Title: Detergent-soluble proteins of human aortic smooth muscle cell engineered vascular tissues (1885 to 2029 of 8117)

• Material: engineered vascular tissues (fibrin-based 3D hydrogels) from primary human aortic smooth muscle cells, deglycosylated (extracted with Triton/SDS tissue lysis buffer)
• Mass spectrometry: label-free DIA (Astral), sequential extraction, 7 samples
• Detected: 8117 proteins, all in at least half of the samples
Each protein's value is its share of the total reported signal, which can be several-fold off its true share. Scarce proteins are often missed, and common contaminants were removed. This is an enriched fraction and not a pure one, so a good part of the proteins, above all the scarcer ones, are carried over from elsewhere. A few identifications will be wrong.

All-trans-retinol dehydrogenase [NAD(+)] ADH1B (ADH1B): 65 ppm, usual location: cytoplasm; Optineurin (OPTN): 65 ppm, usual location: cytoplasm and perinuclear region; Neurolysin, mitochondrial (NLN): 65 ppm, usual location: mitochondrion and cytoplasm; Golgi integral membrane protein 4 (GOLIM4): 65 ppm, usual location: Golgi and endosome membrane; Ubiquitin-like domain-containing CTD phosphatase 1 (UBLCP1): 65 ppm, usual location: nucleus; SID1 transmembrane family member 2 (SIDT2): 65 ppm, usual location: lysosome and cell membrane; Mannose-P-dolichol utilization defect 1 protein (MPDU1): 65 ppm, usual location: membrane; Heat shock 70 kDa protein 13 (HSPA13): 65 ppm, usual location: microsome and endoplasmic reticulum; Ras-related protein Rab-27A (RAB27A): 65 ppm, usual location: membrane and melanosome; GDP-fucose protein O-fucosyltransferase 2 (POFUT2): 65 ppm, usual location: endoplasmic reticulum and Golgi; Gamma-aminobutyric acid receptor-associated protein (GABARAP): 64 ppm, usual location: cytoplasmic vesicle and autophagosome membrane; Large ribosomal subunit protein uL13m (MRPL13): 64 ppm, usual location: mitochondrion; Ras-related protein Rab-35 (RAB35): 64 ppm, usual location: cell membrane and membrane; WASH complex subunit 5 (WASHC5): 64 ppm, usual location: cytoplasm and cytosol; Tax1-binding protein 3 (TAX1BP3): 64 ppm, usual location: cytoplasm and nucleus; Gamma-glutamylcyclotransferase (GGCT): 64 ppm; Stanniocalcin-1 (STC1): 64 ppm, usual location: secreted; Guanine nucleotide-binding protein-like 1 (GNL1): 64 ppm; Ras-related protein Rab-32 (RAB32): 64 ppm, usual location: mitochondrion and cytoplasmic vesicle; Serine palmitoyltransferase 1 (SPTLC1): 64 ppm, usual location: endoplasmic reticulum; Cytoglobin (CYGB): 64 ppm, usual location: cytoplasm and nucleus; Mitochondrial glutamate carrier 1 (SLC25A22): 64 ppm, usual location: mitochondrion; Nucleolar protein 3 (NOL3): 64 ppm, usual location: nucleus and nucleolus; Chromobox protein homolog 5 (CBX5): 64 ppm, usual location: nucleus and chromosome; Glycogen [starch] synthase, muscle (GYS1): 64 ppm; Adapter molecule crk (CRK): 64 ppm, usual location: cytoplasm and cell membrane; Natural resistance-associated macrophage protein 2 (SLC11A2): 64 ppm, usual location: early endosome membrane and apical cell membrane; NADH dehydrogenase [ubiquinone] 1 beta subcomplex subunit 7 (NDUFB7): 63 ppm, usual location: mitochondrion.
Protein diaphanous homolog 1 (DIAPH1): 63 ppm, usual location: cell membrane and cell projection; Phospholipid phosphatase 3 (PLPP3): 63 ppm, usual location: cell membrane and basolateral cell membrane; AP-1 complex subunit mu-1 (AP1M1): 63 ppm, usual location: cytoplasmic vesicle and clathrin-coated vesicle membrane; NADH dehydrogenase [ubiquinone] 1 alpha subcomplex subunit 8 (NDUFA8): 63 ppm, usual location: mitochondrion; Paxillin (PXN): 63 ppm, usual location: cytoplasm and cytoskeleton; Jupiter microtubule associated homolog 2 (JPT2): 63 ppm, usual location: cytoplasm and nucleus; Retinol dehydrogenase 14 (RDH14): 63 ppm; [Pyruvate dehydrogenase [acetyl-transferring]]-phosphatase 1, mitochondrial (PDP1): 63 ppm, usual location: mitochondrion; Mth938 domain-containing protein (AAMDC): 63 ppm, usual location: cytoplasm; STARD3 N-terminal-like protein (STARD3NL): 63 ppm, usual location: late endosome membrane; Alpha-L-iduronidase (IDUA): 63 ppm, usual location: lysosome; Alpha-(1,6)-fucosyltransferase (FUT8): 63 ppm, usual location: Golgi; Catenin beta-1 (CTNNB1): 63 ppm, usual location: cytoplasm and nucleus; Probable cysteine--tRNA ligase, mitochondrial (CARS2): 62 ppm, usual location: mitochondrion; Polyadenylate-binding protein 2 (PABPN1): 62 ppm, usual location: nucleus and cytoplasm; Di-N-acetylchitobiase (CTBS): 62 ppm, usual location: lysosome; 1-phosphatidylinositol 4,5-bisphosphate phosphodiesterase delta-1 (PLCD1): 62 ppm; Polymerase delta-interacting protein 2 (POLDIP2): 62 ppm, usual location: mitochondrion and nucleus; Stromal cell-derived factor 2-like protein 1 (SDF2L1): 62 ppm, usual location: endoplasmic reticulum; WD repeat-containing protein 18 (WDR18): 62 ppm, usual location: nucleus and nucleolus; Mitochondrial Rho GTPase 1 (RHOT1): 62 ppm, usual location: mitochondrion; ADP-ribosylation factor GTPase-activating protein 3 (ARFGAP3): 62 ppm, usual location: cytoplasm and Golgi; SH3 and PX domain-containing protein 2A (SH3PXD2A): 62 ppm, usual location: cytoplasm and cell projection; CB1 cannabinoid receptor-interacting protein 1 (CNRIP1): 62 ppm; Transformer-2 protein homolog beta (TRA2B): 62 ppm, usual location: nucleus; Ribosome biogenesis protein WDR12 (WDR12): 62 ppm, usual location: nucleus and nucleolus; Polyadenylate-binding protein-interacting protein 1 (PAIP1): 62 ppm, usual location: cytoplasm; Amyloid beta precursor like protein 2 (APLP2): 62 ppm, usual location: cell membrane and nucleus.
ADP/ATP translocase 1 (SLC25A4): 62 ppm, usual location: mitochondrion and membrane; SEC14-like protein 2 (SEC14L2): 62 ppm, usual location: cytoplasm and nucleus; Maspardin (SPG21): 62 ppm, usual location: cytoplasm; COP9 signalosome complex subunit 7a (COPS7A): 62 ppm, usual location: cytoplasm and nucleus; High mobility group protein HMGI-C (HMGA2): 62 ppm, usual location: nucleus; Ankycorbin (RAI14): 62 ppm, usual location: cytoplasm and cytoskeleton; ER membrane protein complex subunit 2 (EMC2): 61 ppm, usual location: endoplasmic reticulum; Amyloid-beta precursor protein (APP): 61 ppm, usual location: cell membrane and membrane; Proline-, glutamic acid- and leucine-rich protein 1 (PELP1): 61 ppm, usual location: nucleus and nucleolus; Treacle protein (TCOF1): 61 ppm, usual location: nucleus and nucleolus; UPF0696 protein C11orf68 (C11orf68): 61 ppm; Band 4.1-like protein 3 (EPB41L3): 61 ppm, usual location: cytoplasm and cytoskeleton; Synaptosomal-associated protein 29 (SNAP29): 61 ppm, usual location: cytoplasm and Golgi; Dolichyl-phosphate beta-glucosyltransferase (ALG5): 61 ppm, usual location: endoplasmic reticulum; Branched-chain-amino-acid aminotransferase, mitochondrial (BCAT2): 61 ppm, usual location: mitochondrion; Leupaxin (LPXN): 61 ppm, usual location: cytoplasm and cell junction; Rap1 GTPase-GDP dissociation stimulator 1 (RAP1GDS1): 61 ppm, usual location: cytoplasm and cytosol; Lysosomal dipeptide transporter MFSD1 (MFSD1): 61 ppm, usual location: lysosome; Four and a half LIM domains protein 1 (FHL1): 61 ppm, usual location: cytoplasm and nucleus; Very-long-chain (3R)-3-hydroxyacyl-CoA dehydratase 3 (HACD3): 61 ppm, usual location: endoplasmic reticulum; Acyl-protein thioesterase 2 (LYPLA2): 60 ppm, usual location: cytoplasm; NADH dehydrogenase [ubiquinone] 1 beta subcomplex subunit 6 (NDUFB6): 60 ppm, usual location: mitochondrion; Deoxyuridine 5'-triphosphate nucleotidohydrolase, mitochondrial (DUT): 60 ppm, usual location: nucleus and mitochondrion; Transcription and mRNA export factor ENY2 (ENY2): 60 ppm, usual location: nucleus and nucleoplasm; Exportin-T (XPOT): 60 ppm, usual location: nucleus and cytoplasm; 3'(2'),5'-bisphosphate nucleotidase 1 (BPNT1): 60 ppm; Eukaryotic translation initiation factor 3 subunit M (EIF3M): 60 ppm, usual location: cytoplasm; Translin-associated protein X (TSNAX): 60 ppm, usual location: cytoplasm and perinuclear region.
Galectin-related protein (LGALSL): 60 ppm; Small ribosomal subunit protein mS35 (MRPS35): 60 ppm, usual location: mitochondrion; Protein phosphatase 1B (PPM1B): 60 ppm, usual location: cytoplasm and cytosol; Integrin beta-3 (ITGB3): 60 ppm, usual location: cell membrane and cell projection; Lipid scramblase CLPTM1L (CLPTM1L): 60 ppm, usual location: endoplasmic reticulum; Mitochondrial-processing peptidase subunit alpha (PMPCA): 60 ppm, usual location: mitochondrion; Rho GTPase-activating protein 35 (ARHGAP35): 60 ppm, usual location: cytoplasm and cytoskeleton; Cytochrome c oxidase copper chaperone (COX17): 60 ppm, usual location: mitochondrion and cytoplasm; Trans-Golgi network integral membrane protein 2 (TGOLN2): 60 ppm, usual location: cell membrane and Golgi; DCC-interacting protein 13-alpha (APPL1): 60 ppm, usual location: early endosome membrane and nucleus; Charged multivesicular body protein 5 (CHMP5): 60 ppm, usual location: cytoplasm and cytosol; Protein canopy homolog 3 (CNPY3): 60 ppm, usual location: endoplasmic reticulum; UDP-glucose 4-epimerase (GALE): 60 ppm; WD repeat-containing protein 44 (WDR44): 60 ppm, usual location: cytoplasm and cytosol; Mitogen-activated protein kinase 14 (MAPK14): 60 ppm, usual location: cytoplasm and nucleus; U4/U6 small nuclear ribonucleoprotein Prp31 (PRPF31): 59 ppm, usual location: nucleus and cajal body; Tyrosine-protein kinase Yes (YES1): 59 ppm, usual location: cell membrane and cytoplasm; Tripeptidyl-peptidase 1 (TPP1): 59 ppm, usual location: lysosome and melanosome; Paraspeckle component 1 (PSPC1): 59 ppm, usual location: nucleus and nucleolus; Osteopetrosis-associated transmembrane protein 1 (OSTM1): 59 ppm, usual location: lysosome; FLYWCH family member 2 (FLYWCH2): 59 ppm; SPRY domain-containing protein 4 (SPRYD4): 59 ppm; Nck-associated protein 1 (NCKAP1): 59 ppm, usual location: cell membrane and cell projection; Signal recognition particle 14 kDa protein (SRP14): 59 ppm, usual location: cytoplasm; Ribosomal protein S6 kinase alpha-3 (RPS6KA3): 59 ppm, usual location: nucleus and cytoplasm; Small ribosomal subunit protein uS7m (MRPS7): 59 ppm, usual location: mitochondrion; Tyrosine-protein phosphatase non-receptor type 1 (PTPN1): 59 ppm, usual location: endoplasmic reticulum; Core-binding factor subunit beta (CBFB): 59 ppm, usual location: nucleus.
SH3 domain-containing kinase-binding protein 1 (SH3KBP1): 59 ppm, usual location: cytoplasm and cytoskeleton; Discoidin domain-containing receptor 2 (DDR2): 59 ppm, usual location: cell membrane; Putative peptidyl-tRNA hydrolase PTRHD1 (PTRHD1): 59 ppm; Phosphomannomutase 2 (PMM2): 59 ppm, usual location: cytoplasm; Plasminogen receptor (KT) (PLGRKT): 59 ppm, usual location: cell membrane; Exocyst complex component 2 (EXOC2): 59 ppm, usual location: midbody and midbody ring; Glutamine-dependent NAD(+) synthetase (NADSYN1): 59 ppm; Tubulin-specific chaperone D (TBCD): 58 ppm, usual location: cell junction and tight junction; 5'-3' exoribonuclease 2 (XRN2): 58 ppm, usual location: nucleus and nucleolus; Lysophosphatidylserine lipase ABHD12 (ABHD12): 58 ppm, usual location: endoplasmic reticulum; Diacylglycerol lipase-beta (DAGLB): 58 ppm, usual location: cell membrane; Patatin-like phospholipase domain-containing protein 6 (PNPLA6): 58 ppm, usual location: endoplasmic reticulum; Glucose 1,6-bisphosphate synthase (PGM2L1): 58 ppm, usual location: cytoplasm and cytosol; Solute carrier family 12 member 2 (SLC12A2): 58 ppm, usual location: basolateral cell membrane; 5'-AMP-activated protein kinase subunit gamma-1 (PRKAG1): 58 ppm; NADH dehydrogenase [ubiquinone] 1 beta subcomplex subunit 8, mitochondrial (NDUFB8): 58 ppm, usual location: mitochondrion; Protein argonaute-3 (AGO3): 58 ppm, usual location: cytoplasm and p-body; Serine/threonine-protein kinase OSR1 (OXSR1): 58 ppm, usual location: cytoplasm; Beta-1-syntrophin (SNTB1): 58 ppm, usual location: cell membrane and sarcolemma; Ubiquilin-1 (UBQLN1): 58 ppm, usual location: cytoplasm and nucleus; Transforming growth factor beta-1-induced transcript 1 protein (TGFB1I1): 58 ppm, usual location: cell junction and focal adhesion; Cathepsin S (CTSS): 58 ppm, usual location: lysosome and secreted; Stimulator of interferon genes protein (STING1): 58 ppm, usual location: endoplasmic reticulum and cytoplasm; Probable E3 ubiquitin-protein ligase IRF2BPL (IRF2BPL): 58 ppm, usual location: nucleus; [F-actin]-monooxygenase MICAL1 (MICAL1): 58 ppm, usual location: cytoplasm and cytoskeleton; YLP motif-containing protein 1 (YLPM1): 58 ppm, usual location: nucleus; Barrier-to-autointegration factor (BANF1): 58 ppm, usual location: nucleus and chromosome; Torsin-1A (TOR1A): 58 ppm, usual location: endoplasmic reticulum and nucleus.
Matrix Gla protein (MGP): 58 ppm, usual location: secreted; Golgi-specific brefeldin A-resistance guanine nucleotide exchange factor 1 (GBF1): 58 ppm, usual location: Golgi and endoplasmic reticulum; Small ubiquitin-related modifier 1 (SUMO1): 58 ppm, usual location: nucleus and cytoplasm; Outer mitochondrial transmembrane helix translocase (ATAD1): 58 ppm, usual location: mitochondrion and peroxisome; Small ribosomal subunit protein mS34 (MRPS34): 58 ppm, usual location: mitochondrion.